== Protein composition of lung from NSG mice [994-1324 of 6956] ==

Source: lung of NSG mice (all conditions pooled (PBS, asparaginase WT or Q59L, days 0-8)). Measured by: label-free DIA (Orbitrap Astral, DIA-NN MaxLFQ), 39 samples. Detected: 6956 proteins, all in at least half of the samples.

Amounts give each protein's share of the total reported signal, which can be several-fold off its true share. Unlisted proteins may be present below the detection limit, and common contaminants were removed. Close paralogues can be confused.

Rank	Gene name	Protein	Abundance (ppm)
994	Gbp2	Guanylate-binding protein 2	160
995	Stat1	Signal transducer and activator of transcription 1	160
996	Dynlrb1	Dynein light chain roadblock-type 1	160
997	Ces1b	Carboxylic ester hydrolase	160
998	Psmd13	26S proteasome non-ATPase regulatory subunit 13	160
999	Erh	Enhancer of rudimentary homolog	160
1000	Get3	ATPase GET3	160
1001	Ranbp1	Ran-specific GTPase-activating protein	160
1002	Erlin2	Erlin-2	160
1003	Psmd1	26S proteasome non-ATPase regulatory subunit 1	160
1004	Nsfl1c	NSFL1 cofactor p47	160
1005	Tf	Serotransferrin	160
1006	Ssr4	Translocon-associated protein subunit delta	160
1007	Tfg	TFG protein	160
1008	Fubp1	Far upstream element-binding protein 1	160
1009	Psmc1	26S proteasome regulatory subunit 4	160
1010	Aspn	Asporin	160
1011	Gpd2	Glycerol-3-phosphate dehydrogenase, mitochondrial	160
1012	Cd93	Complement component C1q receptor	160
1013	Nrp1	Neuropilin-1	160
1014	Atp5mg	ATP synthase F(0) complex subunit g, mitochondrial	160
1015	Ppid	Peptidyl-prolyl cis-trans isomerase D	160
1016	Atp8a1	Phospholipid-transporting ATPase IA	160
1017	Cbx1	Chromobox protein homolog 1	160
1018	Aip	AH receptor-interacting protein	160
1019	Map2k2	Dual specificity mitogen-activated protein kinase kinase 2	160
1020	Uqcrfs1	Cytochrome b-c1 complex subunit Rieske, mitochondrial	160
1021	Rigi	Antiviral innate immune response receptor RIG-I	160
1022	Dek	Protein DEK	160
1023	Ptgfrn	Prostaglandin F2 receptor negative regulator	160
1024	Cadm1	Cell adhesion molecule 1	160
1025	Lars1	Leucine--tRNA ligase, cytoplasmic	160
1026	Eif2s3x	Eukaryotic translation initiation factor 2 subunit 3, X-linked	160
1027	Alad	Delta-aminolevulinic acid dehydratase	160
1028	Snrpe	Small nuclear ribonucleoprotein E	160
1029	Glrx	Glutaredoxin-1	160
1030	Ndufb5	NADH dehydrogenase [ubiquinone] 1 beta subcomplex subunit 5, mitochondrial	160
1031	Chchd3	MICOS complex subunit Mic19	160
1032	Vcam1	Vascular cell adhesion protein 1	160
1033	Picalm	Phosphatidylinositol-binding clathrin assembly protein	160
1034	Rnps1	RNA-binding protein with serine-rich domain 1	160
1035	Mat2a	S-adenosylmethionine synthase isoform type-2	160
1036	Dnajc25	DnaJ homolog subfamily C member 25	160
1037	Plek	Pleckstrin	160
1038	Uqcrb	Cytochrome b-c1 complex subunit 7	160
1039	Tmod1	Tropomodulin-1	160
1040	Akr1b10	aldose reductase	160
1041	Tars1	Threonine--tRNA ligase 1, cytoplasmic	160
1042	Acyp2	Acylphosphatase-2	150
1043	Ndufs4	NADH dehydrogenase [ubiquinone] iron-sulfur protein 4, mitochondrial	150
1044	Tnpo1	Transportin-1	150
1045	Sftpd	Pulmonary surfactant-associated protein D	150
1046	Eif5	Eukaryotic translation initiation factor 5	150
1047	Myl7	Myosin regulatory light chain 2, atrial isoform	150
1048	Farsb	Phenylalanine--tRNA ligase beta subunit	150
1049	Lzic	Protein LZIC	150
1050	Eif3c	Eukaryotic translation initiation factor 3 subunit C	150
1051	Gmppb	Mannose-1-phosphate guanylyltransferase catalytic subunit beta	150
1052	Nars1	Asparagine--tRNA ligase, cytoplasmic	150
1053	Tns2	Tensin-2	150
1054	Grhpr	Glyoxylate reductase/hydroxypyruvate reductase	150
1055	Gbp9	Guanylate-binding protein 9	150
1056	Ndufs2	NADH dehydrogenase [ubiquinone] iron-sulfur protein 2, mitochondrial	150
1057	Armc10	Armadillo repeat-containing protein 10	150
1058	Cse1l	Exportin-2	150
1059	Txndc5	Thioredoxin domain-containing protein 5	150
1060	Ppp1r12a	Protein phosphatase 1 regulatory subunit 12A	150
1061	Znf207	BUB3-interacting and GLEBS motif-containing protein ZNF207	150
1062	Spon1	Spondin-1	150
1063	Dcn	Decorin	150
1064	Aco1	Cytoplasmic aconitate hydratase	150
1065	Ush1c	Harmonin	150
1066	Aprt	Adenine phosphoribosyltransferase	150
1067	Grb2	Growth factor receptor-bound protein 2	150
1068	Hprt1	Hypoxanthine-guanine phosphoribosyltransferase	150
1069	Misp3	MISP family member 3	150
1070	Acsf2	Medium-chain acyl-CoA ligase ACSF2, mitochondrial	150
1071	Cyc1	Cytochrome c1, heme protein, mitochondrial	150
1072	Stard10	START domain-containing protein 10	150
1073	Ndufb8	NADH dehydrogenase [ubiquinone] 1 beta subcomplex subunit 8, mitochondrial	150
1074	Uso1	General vesicular transport factor p115	150
1075	Fxr1	RNA-binding protein FXR1	150
1076	Rras2	Ras-related protein R-Ras2	150
1077	Ckmt1	Creatine kinase U-type, mitochondrial	150
1078	Ndufa9	NADH dehydrogenase [ubiquinone] 1 alpha subcomplex subunit 9, mitochondrial	150
1079	Mob1b/Mob1a	MOB kinase activator 1B	150
1080	Prpf8	Pre-mRNA-processing-splicing factor 8	150
1081	Farp1	FERM, ARHGEF and pleckstrin domain-containing protein 1	150
1082	Itih3	Inter-alpha-trypsin inhibitor heavy chain H3	150
1083	Cdh1	Cadherin-1	150
1084	Eif1	Eukaryotic translation initiation factor 1	150
1085	Cldn5	Claudin-5	150
1086	Slc25a12	Electrogenic aspartate/glutamate antiporter SLC25A12, mitochondrial	150
1087	Skt	Sickle tail protein	150
1088	Ndufa12	NADH dehydrogenase [ubiquinone] 1 alpha subcomplex subunit 12	150
1089	Dnah5	Dynein axonemal heavy chain 5	150
1090	Gyg1	Glycogenin-1	150
1091	Dpt	Dermatopontin	150
1092	Atp1b1	Sodium/potassium-transporting ATPase subunit beta-1	150
1093	Ppp2r5a	Serine/threonine-protein phosphatase 2A 56 kDa regulatory subunit alpha isoform	150
1094	Eif3b	Eukaryotic translation initiation factor 3 subunit B	150
1095	Cyp2b23	Cytochrome P450	150
1096	Cpt2	Carnitine O-palmitoyltransferase 2, mitochondrial	150
1097	Pcmt1	Protein-L-isoaspartate(D-aspartate) O-methyltransferase	140
1098	Sar1b	Small COPII coat GTPase SAR1B	140
1099	Nceh1	Neutral cholesterol ester hydrolase 1	140
1100	Pnpo	Pyridoxine-5'-phosphate oxidase	140
1101	Hip1	Huntingtin-interacting protein 1	140
1102	Upf1	Regulator of nonsense transcripts 1	140
1103	Arcn1	Coatomer subunit delta	140
1104	Gsdmd	Gasdermin-D	140
1105	Serpina1d	Alpha-1-antitrypsin 1-4	140
1106	Bst2	Bone marrow stromal antigen 2	140
1107	H2ac20/Hist2h2aa1	Histone H2A type 2-C	140
1108	Sntb1	Beta-1-syntrophin	140
1109	Ndufa11	NADH dehydrogenase [ubiquinone] 1 alpha subcomplex subunit 11	140
1110	Arhgef1	Rho guanine nucleotide exchange factor 1	140
1111	Slc3a2	Amino acid transporter heavy chain SLC3A2	140
1112	Dync1li2	Cytoplasmic dynein 1 light intermediate chain 2	140
1113	Tns3	Tensin-3	140
1114	Tbcb	Tubulin-folding cofactor B	140
1115	Bax	Apoptosis regulator BAX	140
1116	Gstt2	Glutathione S-transferase theta-2	140
1117	Mtap	S-methyl-5'-thioadenosine phosphorylase	140
1118	Niban1	Protein Niban 1	140
1119	Numa1	Nuclear mitotic apparatus protein 1	140
1120	Sf3b1	Splicing factor 3B subunit 1	140
1121	Gsr	Glutathione reductase, mitochondrial	140
1122	Tubb4a	Tubulin beta-4A chain	140
1123	Naga	Alpha-N-acetylgalactosaminidase	140
1124	Esyt2	Extended synaptotagmin-2	140
1125	Hint2	Adenosine 5'-monophosphoramidase HINT2	140
1126	Col12a1	Collagen alpha-1(XII) chain	140
1127	Dbt	Lipoamide acyltransferase component of branched-chain alpha-keto acid dehydrogenase complex, mitochondrial	140
1128	Slc12a2	Solute carrier family 12 member 2	140
1129	Oxct1	Succinyl-CoA:3-ketoacid coenzyme A transferase 1, mitochondrial	140
1130	Eif4g1	Eukaryotic translation initiation factor 4 gamma 1	140
1131	Pcca	Propionyl-CoA carboxylase alpha chain, mitochondrial	140
1132	Alyref	THO complex subunit 4	140
1133	Snx3	Sorting nexin-3	140
1134	Ndufb3	NADH dehydrogenase [ubiquinone] 1 beta subcomplex subunit 3	140
1135	Paics	Bifunctional phosphoribosylaminoimidazole carboxylase/phosphoribosylaminoimidazole succinocarboxamide synthetase	140
1136	Eif4a3	Eukaryotic initiation factor 4A-III	140
1137	Itpa	Inosine triphosphate pyrophosphatase	140
1138	Cirbp	Cold-inducible RNA-binding protein	140
1139	Cacna1s	Voltage-dependent L-type calcium channel subunit alpha-1S	140
1140	Pura	Transcriptional activator protein Pur-alpha	140
1141	Rbpms	RNA-binding protein with multiple splicing	140
1142	Snap23	Synaptosomal-associated protein 23	140
1143	Cemip2	Cell surface hyaluronidase	140
1144	Usp9x	Ubiquitin carboxyl-terminal hydrolase 9X	140
1145	Nostrin	Nostrin	140
1146	Uqcr10	Cytochrome b-c1 complex subunit 9	140
1147	Cst3	Cystatin-C	140
1148	Mpo	Myeloperoxidase	140
1149	Acot13	Acyl-coenzyme A thioesterase 13	140
1150	Ak1	Adenylate kinase isoenzyme 1	140
1151	Eif3e	Eukaryotic translation initiation factor 3 subunit E	140
1152	Cryl1	Lambda-crystallin homolog	140
1153	Rock1	Rho-associated protein kinase 1	140
1154	Bsg	Basigin	140
1155	Ruvbl1	RuvB-like 1	140
1156	Serpinf2	Alpha-2-antiplasmin	140
1157	Tmem109	Voltage-gated monoatomic cation channel TMEM109	140
1158	Vps25	Vacuolar protein-sorting-associated protein 25	140
1159	Ddx19a	ATP-dependent RNA helicase DDX19A	140
1160	Cops7a	COP9 signalosome complex subunit 7a	140
1161	Sorbs1	Sorbin and SH3 domain-containing protein 1	140
1162	Frem2	FRAS1-related extracellular matrix protein 2	140
1163	Ddx6	Probable ATP-dependent RNA helicase DDX6	130
1164	Flnc	Filamin-C	130
1165	Rpl35	Large ribosomal subunit protein uL29	130
1166	Tm9sf1	Transmembrane 9 superfamily member 1	130
1167	Skp1	S-phase kinase-associated protein 1	130
1168	Reep6	Receptor expression-enhancing protein 6	130
1169	Mgst1	Microsomal glutathione S-transferase 1	130
1170	Impdh2	Inosine-5'-monophosphate dehydrogenase 2	130
1171	Atp6v1h	V-type proton ATPase subunit H	130
1172	Crkl	Crk-like protein	130
1173	Trappc3	Trafficking protein particle complex subunit 3	130
1174	Ece1	Endothelin-converting enzyme 1	130
1175	Myzap	Myocardial zonula adherens protein	130
1176	Cope	Coatomer subunit epsilon	130
1177	Appl1	DCC-interacting protein 13-alpha	130
1178	Stxbp2	Syntaxin-binding protein 2	130
1179	Psip1	PC4 and SFRS1-interacting protein	130
1180	Mical1	[F-actin]-monooxygenase MICAL1	130
1181	Epb41l5	Band 4.1-like protein 5	130
1182	Mtarc2	Mitochondrial amidoxime reducing component 2	130
1183	Mogs	Mannosyl-oligosaccharide glucosidase	130
1184	Fis1	Mitochondrial fission 1 protein	130
1185	Arl8a	ADP-ribosylation factor-like protein 8A	130
1186	Plpp3	Phospholipid phosphatase 3	130
1187	Lap3	Cytosol aminopeptidase	130
1188	Vps26b	Vacuolar protein sorting-associated protein 26B	130
1189	Nsdhl	Sterol-4-alpha-carboxylate 3-dehydrogenase, decarboxylating	130
1190	Pde5a	cGMP-specific 3',5'-cyclic phosphodiesterase	130
1191	Eif2s2	Eukaryotic translation initiation factor 2 subunit 2	130
1192	Arhgef2	Rho guanine nucleotide exchange factor 2	130
1193	Serpine2	Glia-derived nexin	130
1194	Tmed2	Transmembrane emp24 domain-containing protein 2	130
1195	Itih2	Inter-alpha-trypsin inhibitor heavy chain H2	130
1196	Itm2b	Integral membrane protein 2B	130
1197	Lgals1	Galectin-1	130
1198	Atp5mk	ATP synthase F(0) complex subunit k, mitochondrial	130
1199	Clint1	Clathrin interactor 1	130
1200	Cyrib	CYFIP-related Rac1 interactor B	130
1201	Papss1	Bifunctional 3'-phosphoadenosine 5'-phosphosulfate synthase 1	130
1202	Psmd7	26S proteasome non-ATPase regulatory subunit 7	130
1203	Idh3g	Isocitrate dehydrogenase [NAD] subunit gamma 1, mitochondrial	130
1204	Eif3d	Eukaryotic translation initiation factor 3 subunit D	130
1205	Slk	STE20-like serine/threonine-protein kinase	130
1206	Arhgap29	Rho GTPase-activating protein 29	130
1207	H6pd	GDH/6PGL endoplasmic bifunctional protein	130
1208	Mcts1	Malignant T-cell-amplified sequence 1	130
1209	Pgrmc2	Membrane-associated progesterone receptor component 2	130
1210	Sec11a	Signal peptidase complex catalytic subunit SEC11A	130
1211	Aimp1	Aminoacyl tRNA synthase complex-interacting multifunctional protein 1	130
1212	Hrg	Histidine-rich glycoprotein	130
1213	Gsta4	Glutathione S-transferase A4	130
1214	Trim3	Tripartite motif-containing protein 3	130
1215	Qdpr	Dihydropteridine reductase	130
1216	Gpd1l	Glycerol-3-phosphate dehydrogenase 1-like protein	130
1217	Sh3glb1	Endophilin-B1	130
1218	Mapk14	Mitogen-activated protein kinase 14	130
1219	Anp32e	Acidic leucine-rich nuclear phosphoprotein 32 family member E	130
1220	Tubb1	Tubulin beta-1 chain	130
1221	Ap3b1	AP-3 complex subunit beta-1	130
1222	Cul3	Cullin-3	130
1223	Cul4a	Cullin-4A	130
1224	Atp6v1f	V-type proton ATPase subunit F	130
1225	Ssb	Lupus La protein homolog	130
1226	Fkbp4	Peptidyl-prolyl cis-trans isomerase FKBP4	130
1227	QNG1	Queuosine 5'-phosphate N-glycosylase/hydrolase	130
1228	Myo18a	Unconventional myosin-XVIIIa	130
1229	Impdh1	Inosine-5'-monophosphate dehydrogenase 1	130
1230	Cad	Multifunctional protein CAD	130
1231	Naca	Nascent polypeptide-associated complex subunit alpha, muscle-specific form	130
1232	Atp2b4	Plasma membrane calcium-transporting ATPase 4	130
1233	Dync1li1	Cytoplasmic dynein 1 light intermediate chain 1	130
1234	Gmps	GMP synthase [glutamine-hydrolyzing]	120
1235	Nhlrc2	NHL repeat-containing protein 2	120
1236	Iars2	Isoleucine--tRNA ligase, mitochondrial	120
1237	Dag1	Dystroglycan 1	120
1238	Slc29a1	Equilibrative nucleoside transporter 1	120
1239	Phgdh	D-3-phosphoglycerate dehydrogenase	120
1240	Fah	Fumarylacetoacetase	120
1241	Gltp	Glycolipid transfer protein	120
1242	Erp44	Endoplasmic reticulum resident protein 44	120
1243	Stat3	Signal transducer and activator of transcription 3	120
1244	Rhoa	Transforming protein RhoA	120
1245	Gstm5	Glutathione S-transferase Mu 5	120
1246	Hacd3	Very-long-chain (3R)-3-hydroxyacyl-CoA dehydratase 3	120
1247	Itih1	Inter-alpha-trypsin inhibitor heavy chain H1	120
1248	Cdc42bpa	Serine/threonine-protein kinase MRCK alpha	120
1249	Tm9sf2	Transmembrane 9 superfamily member 2	120
1250	Ckmt2	Creatine kinase S-type, mitochondrial	120
1251	Atp6v1g1	V-type proton ATPase subunit G 1	120
1252	Ube2i	SUMO-conjugating enzyme UBC9	120
1253	Tecr	Very-long-chain enoyl-CoA reductase	120
1254	Qki	KH domain-containing RNA-binding protein QKI	120
1255	Hars1	Histidine--tRNA ligase, cytoplasmic	120
1256	Eftud2	116 kDa U5 small nuclear ribonucleoprotein component	120
1257	Sptbn2	Spectrin beta chain	120
1258	Sec61a1	Protein transport protein Sec61 subunit alpha isoform 1	120
1259	Gspt1	Eukaryotic peptide chain release factor GTP-binding subunit ERF3A	120
1260	Arhgef7	Rho guanine nucleotide exchange factor 7	120
1261	Ahsp	Alpha-hemoglobin-stabilizing protein	120
1262	Col18a1	Collagen alpha-1(XVIII) chain	120
1263	Mydgf	Myeloid-derived growth factor	120
1264	Atp1a2	Sodium/potassium-transporting ATPase subunit alpha-2	120
1265	Rpl26	Large ribosomal subunit protein uL24	120
1266	Dcxr	L-xylulose reductase	120
1267	Bzw1	eIF5-mimic protein 2	120
1268	Ndufv2	NADH dehydrogenase [ubiquinone] flavoprotein 2, mitochondrial	120
1269	Asb6	Ankyrin repeat and SOCS box protein 6	120
1270	Ak2	Adenylate kinase 2, mitochondrial	120
1271	Lamp1	Lysosome-associated membrane glycoprotein 1	120
1272	Ostf1	Osteoclast-stimulating factor 1	120
1273	Ndufs1	NADH-ubiquinone oxidoreductase 75 kDa subunit, mitochondrial	120
1274	Cbr3	Carbonyl reductase [NADPH] 3	120
1275	Rap1gds1	Rap1 GTPase-GDP dissociation stimulator 1	120
1276	Rtn3	Reticulon-3	120
1277	Ilf2	Interleukin enhancer-binding factor 2	120
1278	Pcyt1a	Choline-phosphate cytidylyltransferase A	120
1279	Lipa	Lysosomal acid lipase/cholesteryl ester hydrolase	120
1280	Ecm1	Extracellular matrix protein 1	120
1281	Klc2	Kinesin light chain 2	120
1282	Psmd5	26S proteasome non-ATPase regulatory subunit 5	120
1283	Sbds	Ribosome maturation protein SBDS	120
1284	Dpp3	Dipeptidyl peptidase 3	120
1285	Plod1	Procollagen-lysine,2-oxoglutarate 5-dioxygenase 1	120
1286	Ptpn11	Tyrosine-protein phosphatase non-receptor type 11	120
1287	Apool	MICOS complex subunit Mic27	120
1288	Eif6	Eukaryotic translation initiation factor 6	120
1289	Ppa2	Inorganic pyrophosphatase 2, mitochondrial	120
1290	Plcb3	1-phosphatidylinositol 4,5-bisphosphate phosphodiesterase beta-3	120
1291	Hnrnpr	Heterogeneous nuclear ribonucleoprotein Q	120
1292	Wasf2	Actin-binding protein WASF2	120
1293	Map2k4	Dual specificity mitogen-activated protein kinase kinase 4	120
1294	Xpnpep1	Xaa-Pro aminopeptidase 1	120
1295	Dnajb4	DnaJ homolog subfamily B member 4	120
1296	Mmut	Methylmalonyl-CoA mutase, mitochondrial	120
1297	Src	Proto-oncogene tyrosine-protein kinase Src	120
1298	Eif3f	Eukaryotic translation initiation factor 3 subunit F	120
1299	Ndufa8	NADH dehydrogenase [ubiquinone] 1 alpha subcomplex subunit 8	120
1300	Sparc	SPARC	120
1301	Blmh	Bleomycin hydrolase	120
1302	Snx5	Sorting nexin-5	120
1303	Stt3b	Dolichyl-diphosphooligosaccharide--protein glycosyltransferase subunit STT3B	120
1304	Ap2s1	AP-2 complex subunit sigma	120
1305	Yars1	Tyrosine--tRNA ligase, cytoplasmic	120
1306	Ptk7	Inactive tyrosine-protein kinase 7	120
1307	Ptk2	Focal adhesion kinase 1	120
1308	Snrpd1	Small nuclear ribonucleoprotein Sm D1	120
1309	Arpc5l	Actin-related protein 2/3 complex subunit 5-like protein	120
1310	Thrap3	Thyroid hormone receptor-associated protein 3	120
1311	Sf3b3	Splicing factor 3B subunit 3	120
1312	Acot9	Acyl-coenzyme A thioesterase 9, mitochondrial	110
1313	Pfdn1	Prefoldin subunit 1	110
1314	Psmb5	Proteasome subunit beta type-5	110
1315	Creg1	Protein CREG1	110
1316	Mtch2	Mitochondrial carrier homolog 2	110
1317	Ago2	Protein argonaute-2	110
1318	Nckap1	Nck-associated protein 1	110
1319	Ptgr1	Prostaglandin reductase 1	110
1320	Soat1	Sterol O-acyltransferase 1	110
1321	Trim16	Tripartite motif-containing protein 16	110
1322	Snrpa1	U2 small nuclear ribonucleoprotein A'	110
1323	Eppk1	Epiplakin	110
1324	Chmp4b	Charged multivesicular body protein 4b	110